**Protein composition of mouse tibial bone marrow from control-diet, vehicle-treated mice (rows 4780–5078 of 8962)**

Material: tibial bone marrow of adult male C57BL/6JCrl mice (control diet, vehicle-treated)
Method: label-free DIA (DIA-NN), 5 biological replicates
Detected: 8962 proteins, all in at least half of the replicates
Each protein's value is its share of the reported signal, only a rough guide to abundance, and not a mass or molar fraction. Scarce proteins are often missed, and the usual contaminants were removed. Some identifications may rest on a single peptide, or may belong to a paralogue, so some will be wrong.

rank	gene name	protein name	share (ppm)	seen in
4780	Itga5	Integrin alpha-5	5.5	5/5
4781	Dapp1	Dual adapter for phosphotyrosine and 3-phosphotyrosine and 3-phosphoinositide	5.5	5/5
4782	Parl	Presenilin-associated rhomboid-like protein, mitochondrial	5.5	5/5
4783	Nubp1	Cytosolic Fe-S cluster assembly factor NUBP1	5.5	5/5
4784	Ly9	T-lymphocyte surface antigen Ly-9	5.5	5/5
4785	Tmed8	Protein TMED8	5.5	5/5
4786	Chtf18	CTF18, chromosome transmission fidelity factor 18	5.5	5/5
4787	Gng5c	Guanine nucleotide-binding protein subunit gamma	5.5	4/5
4788	Rrp7a	Ribosomal RNA-processing protein 7 homolog A	5.5	5/5
4789	C1galt1	Glycoprotein-N-acetylgalactosamine 3-beta-galactosyltransferase 1	5.5	5/5
4790	Kidins220	Kinase D-interacting substrate 220	5.5	5/5
4791	Atp1a2	Sodium/potassium-transporting ATPase subunit alpha-2	5.5	5/5
4792	Ccdc167	Coiled-coil domain-containing protein 167	5.5	5/5
4793	Nxn	Nucleoredoxin	5.5	5/5
4794	Ferry3	FERRY endosomal RAB5 effector complex subunit 3	5.5	5/5
4795	Agpat3	1-acyl-sn-glycerol-3-phosphate acyltransferase gamma	5.5	5/5
4796	Wdr73	Integrator complex assembly factor WDR73	5.5	5/5
4797	Plekhm1	Pleckstrin homology domain-containing family M member 1	5.5	5/5
4798	Nfya	Nuclear transcription factor Y subunit	5.5	5/5
4799	Mrpl49	Large ribosomal subunit protein mL49	5.5	5/5
4800	Arhgap27	Rho GTPase-activating protein 27	5.5	5/5
4801	Surf1	Surfeit locus protein 1	5.5	5/5
4802	Rcl1	RNA 3'-terminal phosphate cyclase-like protein	5.5	5/5
4803	Igkv12-41	Immunoglobulin kappa chain variable 12-41	5.5	5/5
4804	Chid1	Chitinase domain-containing protein 1	5.5	5/5
4805	Ntpcr	Cancer-related nucleoside-triphosphatase homolog	5.4	5/5
4806	Rpp38	Ribonuclease P/MRP 38 subunit	5.4	5/5
4807	Med20	Mediator of RNA polymerase II transcription subunit 20	5.4	5/5
4808	Oasl1	2'-5'-oligoadenylate synthase-like protein 1	5.4	5/5
4809	Gzma	Granzyme A	5.4	5/5
4810	Yipf4	Protein YIPF4	5.4	5/5
4811	Higd1a	HIG1 domain family member 1A, mitochondrial	5.4	3/5
4812	Mms22l	Protein MMS22-like	5.4	5/5
4813	Adck1	AarF domain-containing protein kinase 1	5.4	5/5
4814	Aifm2	Ferroptosis suppressor protein 1	5.4	5/5
4815	Arel1	Apoptosis-resistant E3 ubiquitin protein ligase 1	5.4	5/5
4816	Kat8	Histone acetyltransferase KAT8	5.4	5/5
4817	Ctdnep1	CTD nuclear envelope phosphatase 1	5.4	5/5
4818	Trappc10	Trafficking protein particle complex subunit 10	5.4	5/5
4819	Polr1e	DNA-directed RNA polymerase I subunit RPA49	5.4	5/5
4820	Tmem19	Transmembrane protein 19	5.4	5/5
4821	Naa20	N-alpha-acetyltransferase 20	5.4	5/5
4822	Wdr74	WD repeat-containing protein 74	5.4	5/5
4823	Ncaph2	Condensin-2 complex subunit H2	5.4	5/5
4824	Tsen34	tRNA-splicing endonuclease subunit Sen34	5.4	5/5
4825	Pggt1b	Geranylgeranyl transferase type-1 subunit beta	5.4	5/5
4826	Mphosph10	U3 small nucleolar ribonucleoprotein protein MPP10	5.4	5/5
4827	Cd300a	CMRF35-like molecule 8	5.4	5/5
4828	Dennd4a	DENN domain containing 4A	5.4	5/5
4829	Map7d1	MAP7 domain-containing protein 1	5.4	5/5
4830	Ei24	Etoposide-induced protein 2.4	5.4	5/5
4831	Gbp9	Guanylate-binding protein 9	5.4	5/5
4832	Mtfr1l	Mitochondrial fission regulator 1-like	5.4	5/5
4833	Sde2	Splicing regulator SDE2	5.3	5/5
4834	Wdr45	WD repeat domain phosphoinositide-interacting protein 4	5.3	5/5
4835	Hmces	Abasic site processing protein HMCES	5.3	5/5
4836	Pdp2	[Pyruvate dehydrogenase [acetyl-transferring]]-phosphatase 2, mitochondrial	5.3	5/5
4837	Larp4	La-related protein 4	5.3	5/5
4838	Paxbp1	PAX3- and PAX7-binding protein 1	5.3	5/5
4839	C6	Complement component C6	5.3	5/5
4840	Eif4ebp1	Eukaryotic translation initiation factor 4E-binding protein 1	5.3	5/5
4841	Slfn14	Protein SLFN14	5.3	5/5
4842	Cnep1r1	Nuclear envelope phosphatase-regulatory subunit 1	5.3	5/5
4843	Commd4	COMM domain-containing protein 4	5.3	5/5
4844	Brd3	Bromodomain-containing protein 3	5.3	5/5
4845	Mrrf	Ribosome-recycling factor, mitochondrial	5.3	5/5
4846	Med15	Mediator of RNA polymerase II transcription subunit 15	5.3	5/5
4847	Itpr3	Inositol 1,4,5-trisphosphate-gated calcium channel ITPR3	5.3	5/5
4848	Ighv7-3	Immunoglobulin heavy variable 7-3	5.3	5/5
4849	Aff4	AF4/FMR2 family member 4	5.3	5/5
4850	Agpat2	1-acyl-sn-glycerol-3-phosphate acyltransferase beta	5.3	5/5
4851	Mak16	Protein MAK16 homolog	5.3	5/5
4852	Cyp2f2	Cytochrome P450 2F2	5.3	5/5
4853	Bcs1l	Mitochondrial chaperone BCS1	5.3	5/5
4854	Adgrg1	Adhesion G-protein coupled receptor G1	5.3	5/5
4855	Aamp	Angio-associated migratory protein	5.3	5/5
4856	Vti1a	Vesicle transport through interaction with t-SNAREs 1A	5.3	5/5
4857	Isy1	Pre-mRNA-splicing factor ISY1 homolog	5.3	5/5
4858	Bckdha	2-oxoisovalerate dehydrogenase subunit alpha	5.3	5/5
4859	Gfi1b	Zinc finger protein Gfi-1b	5.3	5/5
4860	Retreg2	Reticulophagy regulator 2	5.3	5/5
4861	Bcl7b	B-cell CLL/lymphoma 7 protein family member B	5.3	5/5
4862	Ccny	Cyclin-Y	5.3	5/5
4863	Smtn	Smoothelin	5.3	5/5
4864	Supv3l1	ATP-dependent RNA helicase SUPV3L1, mitochondrial	5.3	5/5
4865	Kin	DNA/RNA-binding protein KIN17	5.2	5/5
4866	Trem6l	CRKD-binding protein	5.2	5/5
4867	Ptar1	Protein prenyltransferase alpha subunit repeat containing 1	5.2	5/5
4868	Rnf181	E3 ubiquitin-protein ligase RNF181	5.2	5/5
4869	Akr1c14	3-alpha-hydroxysteroid dehydrogenase type 1	5.2	5/5
4870	Mau2	MAU2 chromatid cohesion factor homolog	5.2	5/5
4871	Gnaz	Guanine nucleotide-binding protein G(z) subunit alpha	5.2	5/5
4872	E2f8	Transcription factor E2F8	5.2	5/5
4873	Kng2	Kininogen 2	5.2	5/5
4874	Sap30	Histone deacetylase complex subunit SAP30	5.2	5/5
4875	Crym	Ketimine reductase mu-crystallin	5.2	5/5
4876	Rmc1	Regulator of MON1-CCZ1 complex	5.2	5/5
4877	Ccdc86	Coiled-coil domain-containing protein 86	5.2	5/5
4878	Entpd4	Ectonucleoside triphosphate diphosphohydrolase 4	5.2	5/5
4879	Nars2	Asparaginyl-tRNA synthetase	5.2	5/5
4880	Ndufaf2	NADH dehydrogenase [ubiquinone] 1 alpha subcomplex assembly factor 2	5.2	5/5
4881	Lrmda	Leucine-rich melanocyte differentiation-associated protein	5.2	5/5
4882	Itgax	Integrin alpha-X	5.2	5/5
4883	Tmem104	Transmembrane protein 104	5.2	5/5
4884	Smn1	Survival motor neuron protein	5.2	5/5
4885	Dctd	Deoxycytidylate deaminase	5.2	5/5
4886	Zdhhc13	Palmitoyltransferase ZDHHC13	5.2	5/5
4887	Siae	Sialate O-acetylesterase	5.2	5/5
4888	Cnrip1	CB1 cannabinoid receptor-interacting protein 1	5.2	5/5
4889	Ca13	Carbonic anhydrase 13	5.2	5/5
4890	Nfkbib	NF-kappa-B inhibitor beta	5.2	5/5
4891	Cebpa	CCAAT/enhancer-binding protein alpha	5.2	5/5
4892	Rpl3l	Large ribosomal subunit protein uL3-like	5.2	5/5
4893	Nme7	Nucleoside diphosphate kinase homolog 7	5.2	5/5
4894	Erlec1	Endoplasmic reticulum lectin 1	5.1	5/5
4895	Gripap1	GRIP1-associated protein 1	5.1	5/5
4896	Mmtag2	Multiple myeloma tumor-associated protein 2 homolog	5.1	5/5
4897	Scoc	Short coiled-coil protein	5.1	5/5
4898	Gins1	DNA replication complex GINS protein PSF1	5.1	5/5
4899	Gtf3c4	General transcription factor 3C polypeptide 4	5.1	5/5
4900	Rabep1	Rab GTPase-binding effector protein 1	5.1	5/5
4901	Sco1	Protein SCO1 homolog, mitochondrial	5.1	5/5
4902	Opa3	Optic atrophy 3 protein homolog	5.1	5/5
4903	Commd7	COMM domain-containing protein 7	5.1	5/5
4904	Washc2	WASH complex subunit 2	5.1	5/5
4905	Cep128	Centrosomal protein of 128 kDa	5.1	5/5
4906	Ciao3	Cytosolic iron-sulfur assembly component 3	5.1	5/5
4907	Serpinb6b	NK13	5.1	5/5
4908	Dennd4b	DENN domain containing 4B	5.1	5/5
4909	Krtcap2	Dolichyl-diphosphooligosaccharide--protein glycosyltransferase subunit KCP2	5.1	5/5
4910	Ppp2r5e	Serine/threonine-protein phosphatase 2A 56 kDa regulatory subunit epsilon isoform	5.1	5/5
4911	Ptrhd1	Putative peptidyl-tRNA hydrolase PTRHD1	5.1	5/5
4912	RO60	RNA-binding protein Ro60	5.1	5/5
4913	Hspa1a	Heat shock 70 kDa protein 1A	5.1	5/5
4914	Ogfod3	2-oxoglutarate and iron-dependent oxygenase domain-containing protein 3	5.1	5/5
4915	Pdia2	Protein disulfide-isomerase A2	5.1	5/5
4916	Mrgbp	MRG/MORF4L-binding protein	5.1	5/5
4917	Vmp1	Vacuole membrane protein 1	5.1	5/5
4918	Smg9	Nonsense-mediated mRNA decay factor SMG9	5.1	5/5
4919	Akap17a	A-kinase anchor protein 17A	5.1	5/5
4920	Frmd8	FERM domain-containing protein 8	5	5/5
4921	Degs1	Sphingolipid delta(4)-desaturase DES1	5	5/5
4922	Sgf29	SAGA-associated factor 29	5	5/5
4923	Tbp	TATA-box-binding protein	5	5/5
4924	Dlgap5	DLG associated protein 5	5	5/5
4925	Ovca2	Esterase OVCA2	5	5/5
4926	Atg5	Autophagy protein 5	5	5/5
4927	Jak2	Tyrosine-protein kinase JAK2	5	5/5
4928	Scamp4	Secretory carrier-associated membrane protein 4	5	5/5
4929	Pdcl	Phosducin-like protein	5	5/5
4930	Utp14a	U3 small nucleolar RNA-associated protein 14 homolog A	5	5/5
4931	Q8C5K5	Uncharacterized protein CXorf38 homolog	5	5/5
4932	Bckdk	Branched-chain alpha-ketoacid dehydrogenase kinase	5	5/5
4933	Dpagt1	UDP-N-acetylglucosamine--dolichyl-phosphate N-acetylglucosaminephosphotransferase	5	5/5
4934	Kank2	KN motif and ankyrin repeat domain-containing protein 2	5	5/5
4935	Relch	RAB11 binding and LisH domain, coiled-coil and HEAT repeat containing	5	5/5
4936	Mrpl44	Large ribosomal subunit protein mL44	5	5/5
4937	Igkv17-121	Immunoglobulin kappa variable 17-127	5	5/5
4938	Parp3	Protein mono-ADP-ribosyltransferase PARP3	5	5/5
4939	Eya3	Eyes absent homolog	5	5/5
4940	Ddx56	Probable ATP-dependent RNA helicase DDX56	5	5/5
4941	Gtf3c2	General transcription factor IIIC, polypeptide 2, beta	5	5/5
4942	Cst7	Cystatin-F	5	5/5
4943	Brat1	Integrator complex assembly factor BRAT1	5	5/5
4944	Tmem63a	Mechanosensitive cation channel TMEM63A	5	5/5
4945	Ep400	E1A-binding protein p400	5	5/5
4946	Lpxn	Leupaxin	4.9	5/5
4947	Fbxo28	F-box only protein 28	4.9	5/5
4948	Neu1	Sialidase-1	4.9	5/5
4949	Znf598	E3 ubiquitin-protein ligase ZNF598	4.9	5/5
4950	Tango2	Transport and Golgi organization 2 homolog	4.9	5/5
4951	Cnot6l	CCR4-NOT transcription complex subunit 6-like	4.9	5/5
4952	Gja1	Gap junction alpha-1 protein	4.9	5/5
4953	Znf516	Zinc finger protein 516	4.9	5/5
4954	Trpc4	Short transient receptor potential channel 4	4.9	3/5
4955	Poc1a	POC1 centriolar protein homolog A	4.9	5/5
4956	Csgalnact2	Chondroitin sulfate N-acetylgalactosaminyltransferase 2	4.9	5/5
4957	Plxnc1	Plexin-C1	4.9	5/5
4958	Camk2a	Calcium/calmodulin-dependent protein kinase type II subunit alpha	4.9	4/5
4959	Ap1s2	AP complex subunit sigma	4.9	5/5
4960	Igkv1-135	Immunoglobulin kappa variable 1-135	4.9	5/5
4961	Rsrc1	Serine/Arginine-related protein 53	4.9	5/5
4962	Stk39	STE20/SPS1-related proline-alanine-rich protein kinase	4.9	5/5
4963	Snx10	Sorting nexin-10	4.9	5/5
4964	Srcap	Snf2-related CREBBP activator protein	4.9	5/5
4965	Dcp1a	mRNA-decapping enzyme 1A	4.9	5/5
4966	Rabgef1	Rab5 GDP/GTP exchange factor	4.9	5/5
4967	Gcc1	GRIP and coiled-coil domain-containing protein 1	4.9	5/5
4968	Nudt2	Bis(5'-nucleosyl)-tetraphosphatase [asymmetrical]	4.9	5/5
4969	Klhdc4	Kelch domain containing 4	4.9	5/5
4970	Pex19	Peroxisomal biogenesis factor 19	4.9	5/5
4971	Gemin4	Gem (Nuclear organelle) associated protein 4	4.9	5/5
4972	Mrpl17	Large ribosomal subunit protein bL17m	4.9	5/5
4973	Ciao2a	Cytosolic iron-sulfur assembly component 2A	4.9	5/5
4974	Ube2s	Ubiquitin-conjugating enzyme E2 S	4.9	5/5
4975	Tor3a	Torsin-3A	4.9	5/5
4976	Mrpl3	Large ribosomal subunit protein uL3m	4.9	5/5
4977	Phlpp2	PH domain leucine-rich repeat-containing protein phosphatase 2	4.9	5/5
4978	Ebf3	Transcription factor COE3	4.9	5/5
4979	Ddrgk1	DDRGK domain-containing protein 1	4.9	5/5
4980	Pogz	Pogo transposable element with ZNF domain	4.9	5/5
4981	Plcd1	1-phosphatidylinositol 4,5-bisphosphate phosphodiesterase delta-1	4.8	5/5
4982	Trem3	Triggering receptor expressed on myeloid cells 3	4.8	5/5
4983	Gpr84	G-protein coupled receptor 84	4.8	5/5
4984	9930111J21Rik2	RIKEN cDNA 9930111J21 gene 2	4.8	5/5
4985	Tamm41	Phosphatidate cytidylyltransferase, mitochondrial	4.8	5/5
4986	Pdia5	Protein disulfide-isomerase A5	4.8	5/5
4987	Nbn	Nibrin	4.8	5/5
4988	P2rx1	P2X purinoceptor 1	4.8	5/5
4989	Nde1	Nuclear distribution protein nudE homolog 1	4.8	5/5
4990	Gimap7	GTPase, IMAP family member 7	4.8	5/5
4991	Fap	Prolyl endopeptidase FAP	4.8	5/5
4992	Slc15a4	Solute carrier family 15 member 4	4.8	5/5
4993	Slc43a2	Large neutral amino acids transporter small subunit 4	4.8	5/5
4994	Ackr1	Atypical chemokine receptor 1	4.8	5/5
4995	Naip2	Baculoviral IAP repeat-containing protein 1b	4.8	5/5
4996	Smc6	Structural maintenance of chromosomes protein 6	4.8	5/5
4997	Trafd1	TRAF-type zinc finger domain-containing protein 1	4.8	5/5
4998	Dusp23	Dual specificity protein phosphatase 23	4.8	5/5
4999	Fbxo38	F-box only protein 38	4.8	5/5
5000	Aatf	Protein AATF	4.8	5/5
5001	Tssc4	U5 small nuclear ribonucleoprotein TSSC4	4.8	5/5
5002	Ube3c	Ubiquitin-protein ligase E3C	4.8	5/5
5003	Mkln1	Muskelin	4.8	5/5
5004	Aldh1a2	Retinal dehydrogenase 2	4.8	5/5
5005	Capn5	Calpain-5	4.8	5/5
5006	Lztfl1	Leucine zipper transcription factor-like protein 1	4.8	5/5
5007	Mrpl10	Large ribosomal subunit protein uL10m	4.8	5/5
5008	Scrib	Protein scribble homolog	4.7	5/5
5009	Zfyve26	Zinc finger FYVE domain-containing protein 26	4.7	5/5
5010	Znf800	Zinc finger protein 800	4.7	5/5
5011	Tbpl1	TATA box-binding protein-like 1	4.7	5/5
5012	Ccnd3	G1/S-specific cyclin-D3	4.7	5/5
5013	Lman2l	VIP36-like protein	4.7	5/5
5014	Med14	Mediator of RNA polymerase II transcription subunit 14	4.7	5/5
5015	Map4k2	Mitogen-activated protein kinase kinase kinase kinase 2	4.7	5/5
5016	Gnb4	Guanine nucleotide-binding protein subunit beta-4	4.7	5/5
5017	Epb41l3	130kDa Protein 4.1B MEF cell isoform	4.7	5/5
5018	Retreg3	Reticulophagy regulator 3	4.7	5/5
5019	Mrpl16	Large ribosomal subunit protein uL16m	4.7	5/5
5020	Hlcs	Biotin--protein ligase	4.7	5/5
5021	Hgh1	Protein HGH1 homolog	4.7	5/5
5022	Cmss1	Protein CMSS1	4.7	5/5
5023	Nop14	Nucleolar protein 14	4.7	5/5
5024	Haus1	HAUS augmin-like complex subunit 1	4.7	5/5
5025	Rabac1	Prenylated Rab acceptor protein 1	4.7	5/5
5026	Virma	Protein virilizer homolog	4.7	5/5
5027	Pald1	Phosphatase domain containing, paladin 1	4.7	5/5
5028	Me1	NADP-dependent malic enzyme	4.7	5/5
5029	Mrps21	Small ribosomal subunit protein bS21m	4.7	5/5
5030	Dysf	Dysferlin	4.7	5/5
5031	Crispld2	Cysteine-rich secretory protein LCCL domain-containing 2	4.7	5/5
5032	Mrpl55	Large ribosomal subunit protein mL55	4.7	5/5
5033	Mideas	Mitotic deacetylase associated SANT domain protein	4.7	5/5
5034	Parp2	Poly [ADP-ribose] polymerase 2	4.7	5/5
5035	Ptdss1	Phosphatidylserine synthase 1	4.7	5/5
5036	Col18a1	Collagen alpha-1(XVIII) chain	4.7	5/5
5037	Nid2	Nidogen-2	4.7	5/5
5038	Rps6ka4	Ribosomal protein S6 kinase alpha-4	4.7	5/5
5039	Ccdc43	Coiled-coil domain-containing protein 43	4.7	5/5
5040	Mrps15	Small ribosomal subunit protein uS15m	4.7	5/5
5041	Timeless	Protein timeless homolog	4.7	5/5
5042	Ddx50	ATP-dependent RNA helicase DDX50	4.7	5/5
5043	Gba2	Non-lysosomal glucosylceramidase	4.6	5/5
5044	Ripor1	Rho family-interacting cell polarization regulator 1	4.6	5/5
5045	Yeats4	YEATS domain-containing protein 4	4.6	5/5
5046	Alcam	CD166 antigen	4.6	5/5
5047	Meaf6	Chromatin modification-related protein MEAF6	4.6	5/5
5048	Dgka	Diacylglycerol kinase alpha	4.6	5/5
5049	H3-3a	Histone H3.3	4.6	4/5
5050	Smyd5	Protein-lysine N-trimethyltransferase SMYD5	4.6	5/5
5051	Angpt1	Angiopoietin-1	4.6	5/5
5052	Nelfe	Negative elongation factor E	4.6	5/5
5053	Dip2b	Disco-interacting protein 2 homolog B	4.6	5/5
5054	Tspan8	Tetraspanin-8	4.6	5/5
5055	Lpgat1	Lysophosphatidylglycerol acyltransferase 1	4.6	5/5
5056	Adam15	Disintegrin and metalloproteinase domain-containing protein 15	4.6	4/5
5057	Abt1	Activator of basal transcription 1	4.6	5/5
5058	Lrrc8c	Volume-regulated anion channel subunit LRRC8C	4.6	5/5
5059	Pals2	Protein PALS2	4.6	5/5
5060	Map4k1	Mitogen-activated protein kinase kinase kinase kinase 1	4.6	5/5
5061	Traf7	TNF receptor-associated factor 7	4.6	5/5
5062	Traf3ip3	TRAF3-interacting JNK-activating modulator	4.6	5/5
5063	Ankhd1	Ankyrin repeat and KH domain containing 1	4.6	5/5
5064	Smg1	Serine/threonine-protein kinase SMG1	4.6	5/5
5065	Tgfbr2	TGF-beta receptor type-2	4.6	5/5
5066	Acad11	Acyl-CoA dehydrogenase family member 11	4.6	5/5
5067	Dnajc24	DnaJ homolog subfamily C member 24	4.6	5/5
5068	Scfd2	Sec1 family domain-containing protein 2	4.6	5/5
5069	Colec12	Collectin-12	4.6	5/5
5070	N4bp2	NEDD4 binding protein 2	4.6	5/5
5071	Fahd2a	Oxaloacetate tautomerase Fahd2a, mitochondrial	4.6	5/5
5072	Rab37	Ras-related protein Rab-37	4.6	5/5
5073	Taf7	Transcription initiation factor TFIID subunit 7	4.6	5/5
5074	Cabin1	Calcineurin binding protein 1	4.6	5/5
5075	Wwox	WW domain-containing oxidoreductase	4.6	5/5
5076	Fgd2	FYVE, RhoGEF and PH domain-containing protein 2	4.6	5/5
5077	Rngtt	mRNA-capping enzyme	4.6	5/5
5078	Minpp1	Multiple inositol polyphosphate phosphatase 1	4.6	5/5